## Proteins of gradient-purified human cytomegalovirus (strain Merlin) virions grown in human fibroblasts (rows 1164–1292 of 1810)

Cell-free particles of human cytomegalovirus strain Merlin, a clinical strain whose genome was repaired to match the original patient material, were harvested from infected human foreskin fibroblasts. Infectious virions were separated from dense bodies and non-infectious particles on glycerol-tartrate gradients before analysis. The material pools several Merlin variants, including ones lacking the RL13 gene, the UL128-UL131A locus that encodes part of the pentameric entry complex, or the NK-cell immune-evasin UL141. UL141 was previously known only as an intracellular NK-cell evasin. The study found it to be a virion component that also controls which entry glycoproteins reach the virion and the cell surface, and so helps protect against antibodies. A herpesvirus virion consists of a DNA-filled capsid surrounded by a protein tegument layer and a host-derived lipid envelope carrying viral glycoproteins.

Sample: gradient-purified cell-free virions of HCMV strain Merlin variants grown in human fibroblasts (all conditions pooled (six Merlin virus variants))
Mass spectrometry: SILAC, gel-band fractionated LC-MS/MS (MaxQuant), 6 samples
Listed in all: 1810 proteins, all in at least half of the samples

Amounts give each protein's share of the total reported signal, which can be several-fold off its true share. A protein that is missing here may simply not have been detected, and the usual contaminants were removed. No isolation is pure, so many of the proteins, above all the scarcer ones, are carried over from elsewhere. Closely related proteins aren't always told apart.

| gene name | accession | description | organism | amount (ppm) | found in | usual location |
| --- | --- | --- | --- | --- | --- | --- |
| PEX11B | O96011 | Peroxisomal membrane protein 11B | Homo sapiens | 7.9 | 3/6 | peroxisome |
| PVR | P15151 | Poliovirus receptor | Homo sapiens | 7.8 | 6/6 | cell membrane and secreted |
| COX6C | P09669 | Cytochrome c oxidase subunit 6C | Homo sapiens | 7.8 | 4/6 | mitochondrion |
| HNRNPA1 | P09651 | Heterogeneous nuclear ribonucleoprotein A1 | Homo sapiens | 7.8 | 5/6 | nucleus and cytoplasm |
| CKAP5 | Q14008 | Cytoskeleton-associated protein 5 | Homo sapiens | 7.7 | 6/6 | cytoplasm and cytoskeleton |
| RBMX | P38159 | RNA-binding motif protein, X chromosome | Homo sapiens | 7.7 | 6/6 | nucleus |
| EFTUD2 | Q15029 | 116 kDa U5 small nuclear ribonucleoprotein component | Homo sapiens | 7.7 | 5/6 | nucleus |
| CEP170 | Q5SW79 | Centrosomal protein of 170 kDa | Homo sapiens | 7.7 | 4/6 | cytoplasm and cytoskeleton |
| ECI2 | O75521 | Enoyl-CoA delta isomerase 2 | Homo sapiens | 7.6 | 3/6 | mitochondrion and peroxisome |
| RAB4A | P20338 | Ras-related protein Rab-4A | Homo sapiens | 7.6 | 4/6 | membrane and cytoplasm |
| ATP6V1D | Q9Y5K8 | V-type proton ATPase subunit D | Homo sapiens | 7.6 | 4/6 | membrane and cytoplasmic vesicle |
| SH3GLB1 | Q9Y371 | Endophilin-B1 | Homo sapiens | 7.6 | 5/6 | cytoplasm and Golgi |
| FXR2 | P51116 | RNA-binding protein FXR2 | Homo sapiens | 7.6 | 6/6 | cytoplasm and cytoplasmic ribonucleoprotein granule |
| DPP3 | Q9NY33 | Dipeptidyl peptidase 3 | Homo sapiens | 7.6 | 4/6 | cytoplasm and cytosol |
| FUS/TAF15 | P35637 | RNA-binding protein FUS | Homo sapiens | 7.5 | 5/6 | nucleus |
| SNX1 | Q13596 | Sorting nexin-1 | Homo sapiens | 7.5 | 4/6 | endosome membrane and Golgi |
| CLTB | P09497 | Clathrin light chain B | Homo sapiens | 7.5 | 5/6 | cytoplasmic vesicle membrane and membrane |
| RANGAP1 | P46060 | Ran GTPase-activating protein 1 | Homo sapiens | 7.4 | 3/6 | cytoplasm and nucleus |
| ARL1 | P40616 | ADP-ribosylation factor-like protein 1 | Homo sapiens | 7.4 | 4/6 | Golgi and membrane |
| ERG28 | Q9UKR5 | Ergosterol biosynthetic protein 28 homolog | Homo sapiens | 7.4 | 3/6 | endoplasmic reticulum |
| GYS1 | P13807 | Glycogen [starch] synthase, muscle | Homo sapiens | 7.4 | 3/6 |  |
| DCTN4 | Q9UJW0 | Dynactin subunit 4 | Homo sapiens | 7.4 | 4/6 | cytoplasm and cytoskeleton |
| SRP54 | P61011 | Signal recognition particle subunit SRP54 | Homo sapiens | 7.4 | 5/6 | nucleus and cytoplasm |
| ADSL | P30566 | Adenylosuccinate lyase | Homo sapiens | 7.3 | 5/6 |  |
| YES1/FYN | P07947 | Tyrosine-protein kinase Yes | Homo sapiens | 7.3 | 3/6 | cell membrane and cytoplasm |
| EIF2B5 | Q13144 | Translation initiation factor eIF2B subunit epsilon | Homo sapiens | 7.3 | 4/6 | cytoplasm and cytosol |
| TWF2 | Q6IBS0 | Twinfilin-2 | Homo sapiens | 7.3 | 3/6 | cytoplasm and cytoskeleton |
| TOMM22 | Q9NS69 | Mitochondrial import receptor subunit TOM22 homolog | Homo sapiens | 7.3 | 4/6 | mitochondrion |
| PACSIN2 | Q9UNF0 | Protein kinase C and casein kinase substrate in neurons protein 2 | Homo sapiens | 7.3 | 5/6 | cytoplasm and cytoskeleton |
| STXBP1 | P61764 | Syntaxin-binding protein 1 | Homo sapiens | 7.2 | 4/6 | cytoplasm and cytosol |
| CLPTM1L | Q96KA5 | Lipid scramblase CLPTM1L | Homo sapiens | 7.2 | 5/6 | endoplasmic reticulum |
| DYRK1A | Q13627 | Dual specificity tyrosine-phosphorylation-regulated kinase 1A | Homo sapiens | 7.1 | 3/6 | nucleus |
| TMOD3 | Q9NYL9 | Tropomodulin-3 | Homo sapiens | 7.1 | 3/6 | cytoplasm and cytoskeleton |
| SLC7A1 | P30825 | High affinity cationic amino acid transporter 1 | Homo sapiens | 7.1 | 5/6 | cell membrane |
| DIP2B | Q9P265 | Disco-interacting protein 2 homolog B | Homo sapiens | 7.1 | 4/6 | cell projection and dendrite |
| SCRN1 | Q12765 | Secernin-1 | Homo sapiens | 7 | 5/6 | cytoplasm |
| COPS5 | Q92905 | COP9 signalosome complex subunit 5 | Homo sapiens | 7 | 5/6 | cytoplasm and cytosol |
| UL150A | F7V998 | Uncharacterized protein UL150A | Human cytomegalovirus | 7 | 4/6 |  |
| NES | P48681 | Nestin | Homo sapiens | 7 | 6/6 |  |
| CNN1 | P51911 | Calponin-1 | Homo sapiens | 7 | 3/6 |  |
| PAFAH1B3 | Q15102 | Platelet-activating factor acetylhydrolase IB subunit alpha1 | Homo sapiens | 7 | 3/6 | cytoplasm |
| ALDH3A2 | P51648 | Aldehyde dehydrogenase family 3 member A2 | Homo sapiens | 7 | 4/6 | microsome membrane and endoplasmic reticulum |
| ASCC3 | Q8N3C0 | Activating signal cointegrator 1 complex subunit 3 | Homo sapiens | 6.9 | 4/6 | nucleus and cytoplasm |
| ACBD3 | Q9H3P7 | Golgi resident protein GCP60 | Homo sapiens | 6.9 | 4/6 | Golgi and mitochondrion |
| US8 | F5HB52 | Membrane glycoprotein US8 | Human cytomegalovirus | 6.9 | 4/6 | host endoplasmic reticulum membrane and host Golgi apparatus membrane |
| SDHA | P31040 | Succinate dehydrogenase [ubiquinone] flavoprotein subunit, mitochondrial | Homo sapiens | 6.9 | 4/6 | mitochondrion |
| CDH13 | P55290 | Cadherin-13 | Homo sapiens | 6.9 | 4/6 | cell membrane and cytoplasm |
| EWSR1 | Q01844 | RNA-binding protein EWS | Homo sapiens | 6.9 | 5/6 | nucleus and cytoplasm |
| US13 | F5H9I4 | Membrane protein US13 | Human cytomegalovirus | 6.9 | 4/6 | host membrane |
| SMC3 | Q9UQE7 | Structural maintenance of chromosomes protein 3 | Homo sapiens | 6.8 | 3/6 | nucleus and chromosome |
| CARS1 | P49589 | Cysteine--tRNA ligase, cytoplasmic | Homo sapiens | 6.8 | 4/6 | cytoplasm |
| HSD17B2 | P37059 | 17-beta-hydroxysteroid dehydrogenase type 2 | Homo sapiens | 6.8 | 3/6 | endoplasmic reticulum |
| NXN | Q6DKJ4 | Nucleoredoxin | Homo sapiens | 6.8 | 4/6 | cytoplasm and cytosol |
| ACSF2 | Q96CM8 | Medium-chain acyl-CoA ligase ACSF2, mitochondrial | Homo sapiens | 6.7 | 3/6 | mitochondrion |
| EIF5 | P55010 | Eukaryotic translation initiation factor 5 | Homo sapiens | 6.7 | 3/6 | cytoplasm |
| PM20D2 | Q8IYS1 | Xaa-Arg dipeptidase | Homo sapiens | 6.7 | 3/6 |  |
| PBXIP1 | Q96AQ6 | Pre-B-cell leukemia transcription factor-interacting protein 1 | Homo sapiens | 6.6 | 5/6 | cytoplasm and cytoskeleton |
| ALDH18A1 | P54886 | Delta-1-pyrroline-5-carboxylate synthase | Homo sapiens | 6.6 | 4/6 | mitochondrion |
| SUCLG1 | P53597 | Succinate--CoA ligase [ADP/GDP-forming] subunit alpha, mitochondrial | Homo sapiens | 6.6 | 3/6 | mitochondrion |
| EPB41L2 | O43491 | Band 4.1-like protein 2 | Homo sapiens | 6.6 | 5/6 | cytoplasm and cytoskeleton |
| GSDME | O60443 | Gasdermin-E | Homo sapiens | 6.6 | 4/6 | cell membrane and cytoplasm |
| ELOB | Q15370 | Elongin-B | Homo sapiens | 6.5 | 3/6 | nucleus |
| PDLIM1 | O00151 | PDZ and LIM domain protein 1 | Homo sapiens | 6.5 | 5/6 | cytoplasm and cytoskeleton |
| SPAG9 | O60271 | C-Jun-amino-terminal kinase-interacting protein 4 | Homo sapiens | 6.5 | 6/6 | cytoplasm and perinuclear region |
| ATP6V1H | Q9UI12 | V-type proton ATPase subunit H | Homo sapiens | 6.5 | 5/6 | cytoplasmic vesicle and clathrin-coated vesicle membrane |
| DDX19A/DDX19B | Q9NUU7 | ATP-dependent RNA helicase DDX19A | Homo sapiens | 6.5 | 6/6 | cytoplasm and nucleus |
| PPIL1 | Q9Y3C6 | Peptidyl-prolyl cis-trans isomerase-like 1 | Homo sapiens | 6.5 | 3/6 | nucleus |
| ANKFY1 | Q9P2R3 | Rabankyrin-5 | Homo sapiens | 6.5 | 3/6 | cytoplasm and endosome membrane |
| GSK3A | P49840 | Glycogen synthase kinase-3 alpha | Homo sapiens | 6.5 | 5/6 |  |
| MTHFD1L | Q6UB35 | Monofunctional C1-tetrahydrofolate synthase, mitochondrial | Homo sapiens | 6.4 | 4/6 | mitochondrion |
| TMCO1 | Q9UM00 | Calcium load-activated calcium channel | Homo sapiens | 6.4 | 3/6 | endoplasmic reticulum and Golgi |
| GBE1 | Q04446 | 1,4-alpha-glucan-branching enzyme | Homo sapiens | 6.4 | 4/6 |  |
| UL78 | F5HET1 | Protein UL78 | Human cytomegalovirus | 6.4 | 6/6 | host cell membrane and host endoplasmic reticulum membrane |
| SIRPA/SIRPB1 | P78324 | Tyrosine-protein phosphatase non-receptor type substrate 1 | Homo sapiens | 6.4 | 4/6 | membrane |
| TOP2A | P11388 | DNA topoisomerase 2-alpha | Homo sapiens | 6.4 | 3/6 | cytoplasm and nucleus |
| NEXN | Q0ZGT2 | Nexilin | Homo sapiens | 6.4 | 4/6 | cytoplasm and cytoskeleton |
| ULBP2 | Q9BZM5 | UL16-binding protein 2 | Homo sapiens | 6.3 | 3/6 | cell membrane and endoplasmic reticulum |
| SLC33A1 | O00400 | Acetyl-coenzyme A transporter 1 | Homo sapiens | 6.3 | 4/6 | endoplasmic reticulum |
| ALDH4A1 | P30038 | Delta-1-pyrroline-5-carboxylate dehydrogenase, mitochondrial | Homo sapiens | 6.3 | 3/6 | mitochondrion |
| STX4 | Q12846 | Syntaxin-4 | Homo sapiens | 6.3 | 5/6 | cell membrane and cell projection |
| ADAM9 | Q13443 | Disintegrin and metalloproteinase domain-containing protein 9 | Homo sapiens | 6.3 | 5/6 | cell membrane and secreted |
| PDIA5 | Q14554 | Protein disulfide-isomerase A5 | Homo sapiens | 6.3 | 3/6 | endoplasmic reticulum |
| FAM120A | Q9NZB2 | Constitutive coactivator of PPAR-gamma-like protein 1 | Homo sapiens | 6.3 | 5/6 | cytoplasm and cell membrane |
| FAP | Q12884 | Prolyl endopeptidase FAP | Homo sapiens | 6.2 | 3/6 | cell surface and cell membrane |
| SNRNP200 | O75643 | U5 small nuclear ribonucleoprotein 200 kDa helicase | Homo sapiens | 6.2 | 5/6 | nucleus |
| PAFAH1B2 | P68402 | Platelet-activating factor acetylhydrolase IB subunit alpha2 | Homo sapiens | 6.2 | 4/6 | cytoplasm |
| LETM1 | O95202 | Mitochondrial proton/calcium exchanger protein | Homo sapiens | 6.2 | 5/6 | mitochondrion |
| CNOT9 | Q92600 | CCR4-NOT transcription complex subunit 9 | Homo sapiens | 6.2 | 4/6 | nucleus and cytoplasm |
| FDPS | P14324 | Farnesyl pyrophosphate synthase | Homo sapiens | 6.2 | 4/6 | cytoplasm |
| NUP205 | Q92621 | Nuclear pore complex protein Nup205 | Homo sapiens | 6.1 | 4/6 | nucleus and nuclear pore complex |
| WDR11 | Q9BZH6 | WD repeat-containing protein 11 | Homo sapiens | 6.1 | 4/6 | cytoplasm and cytoskeleton |
| LPCAT3 | Q6P1A2 | Lysophospholipid acyltransferase 5 | Homo sapiens | 6.1 | 4/6 | endoplasmic reticulum |
| VTI1B | Q9UEU0 | Vesicle transport through interaction with t-SNAREs homolog 1B | Homo sapiens | 6.1 | 4/6 | early endosome membrane and late endosome membrane |
| TIGAR | Q9NQ88 | Fructose-2,6-bisphosphatase TIGAR | Homo sapiens | 6.1 | 4/6 | cytoplasm and nucleus |
| SDF2L1 | Q9HCN8 | Stromal cell-derived factor 2-like protein 1 | Homo sapiens | 6.1 | 3/6 | endoplasmic reticulum |
| CAPRIN1 | Q14444 | Caprin-1 | Homo sapiens | 6 | 4/6 | cytoplasm and cytoplasmic ribonucleoprotein granule |
| PI4KA | P42356 | Phosphatidylinositol 4-kinase alpha | Homo sapiens | 6 | 5/6 | cytoplasm and cell membrane |
| ATP2C1 | P98194 | Calcium-transporting ATPase type 2C member 1 | Homo sapiens | 6 | 6/6 | Golgi |
| CDS2 | O95674 | Phosphatidate cytidylyltransferase 2 | Homo sapiens | 6 | 5/6 | endoplasmic reticulum |
| AHCYL1 | O43865 | S-adenosylhomocysteine hydrolase-like protein 1 | Homo sapiens | 6 | 3/6 | endoplasmic reticulum and cytoplasm |
| PLSCR1 | O15162 | Phospholipid scramblase 1 | Homo sapiens | 6 | 4/6 | cell membrane and nucleus |
| ECH1 | Q13011 | Delta(3,5)-Delta(2,4)-dienoyl-CoA isomerase, mitochondrial | Homo sapiens | 6 | 3/6 | mitochondrion and peroxisome |
| PTPN1 | P18031 | Tyrosine-protein phosphatase non-receptor type 1 | Homo sapiens | 5.9 | 4/6 | endoplasmic reticulum |
| PARP4 | Q9UKK3 | Protein mono-ADP-ribosyltransferase PARP4 | Homo sapiens | 5.9 | 5/6 | cytoplasm and nucleus |
| ASS1 | P00966 | Argininosuccinate synthase | Homo sapiens | 5.9 | 4/6 | cytoplasm and cytosol |
| ACAA2 | P42765 | 3-ketoacyl-CoA thiolase, mitochondrial | Homo sapiens | 5.8 | 3/6 | mitochondrion |
| RHOB | P62745 | Rho-related GTP-binding protein RhoB | Homo sapiens | 5.8 | 4/6 | late endosome membrane and cell membrane |
| PSIP1 | O75475 | PC4 and SFRS1-interacting protein | Homo sapiens | 5.8 | 4/6 | nucleus |
| ATP6V1E1 | P36543 | V-type proton ATPase subunit E 1 | Homo sapiens | 5.8 | 3/6 | apical cell membrane and cytoplasmic vesicle |
| DNAJB4 | Q9UDY4 | DnaJ homolog subfamily B member 4 | Homo sapiens | 5.8 | 3/6 | cytoplasm and cell membrane |
| CRABP2 | P29373 | Cellular retinoic acid-binding protein 2 | Homo sapiens | 5.8 | 3/6 | cytoplasm and endoplasmic reticulum |
| US26 | F5H991 | Protein US26 | Human cytomegalovirus | 5.8 | 5/6 |  |
| EIF2B2 | P49770 | Translation initiation factor eIF2B subunit beta | Homo sapiens | 5.8 | 5/6 | cytoplasm and cytosol |
| PCMT1 | P22061 | Protein-L-isoaspartate(D-aspartate) O-methyltransferase | Homo sapiens | 5.8 | 3/6 | cytoplasm and cytosol |
| NIBAN1 | Q9BZQ8 | Protein Niban 1 | Homo sapiens | 5.8 | 5/6 | cytoplasm and membrane |
| SEC62 | Q99442 | Translocation protein SEC62 | Homo sapiens | 5.8 | 4/6 | endoplasmic reticulum |
| PITRM1 | Q5JRX3 | Presequence protease, mitochondrial | Homo sapiens | 5.8 | 4/6 | mitochondrion |
| SLC44A2 | Q8IWA5 | Choline transporter-like protein 2 | Homo sapiens | 5.8 | 3/6 | cell membrane and mitochondrion |
| LOXL2 | Q9Y4K0 | Lysyl oxidase homolog 2 | Homo sapiens | 5.7 | 3/6 | secreted and extracellular space |
| TMEM214 | Q6NUQ4 | Transmembrane protein 214 | Homo sapiens | 5.7 | 5/6 | endoplasmic reticulum |
| RAB3B | P20337 | Ras-related protein Rab-3B | Homo sapiens | 5.7 | 6/6 | cell membrane and Golgi |
| VTI1A | Q96AJ9 | Vesicle transport through interaction with t-SNAREs homolog 1A | Homo sapiens | 5.7 | 4/6 | cytoplasmic vesicle and Golgi |
| SLC16A1 | P53985 | Monocarboxylate transporter 1 | Homo sapiens | 5.7 | 5/6 | cell membrane and basolateral cell membrane |
| MXRA5 | Q9NR99 | Matrix-remodeling-associated protein 5 | Homo sapiens | 5.7 | 4/6 | secreted |
| TAOK2 | Q9UL54 | Serine/threonine-protein kinase TAO2 | Homo sapiens | 5.7 | 4/6 | cytoplasmic vesicle membrane and cytoplasm |
| PDE5A | O76074 | cGMP-specific 3',5'-cyclic phosphodiesterase | Homo sapiens | 5.6 | 3/6 |  |
| PRKAA1 | Q13131 | 5'-AMP-activated protein kinase catalytic subunit alpha-1 | Homo sapiens | 5.6 | 4/6 | cytoplasm and nucleus |
| G3BP2 | Q9UN86 | Ras GTPase-activating protein-binding protein 2 | Homo sapiens | 5.6 | 5/6 | cytoplasm and stress granule |
| MAP2K3 | P46734 | Dual specificity mitogen-activated protein kinase kinase 3 | Homo sapiens | 5.6 | 4/6 |  |